**NCU00488 (Protein phosphatase PP2A regulatory subunit A), Neurospora crassa**

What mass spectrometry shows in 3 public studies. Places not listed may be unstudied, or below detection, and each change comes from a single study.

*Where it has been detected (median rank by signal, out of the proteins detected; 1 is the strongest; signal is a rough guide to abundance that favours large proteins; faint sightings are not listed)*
conidia	rank 310 of 3600 (1 study)
cultured cells	rank 310 of 3200 (2 studies, 270 to 350)
mycelium	rank 480 of 3600 (1 study)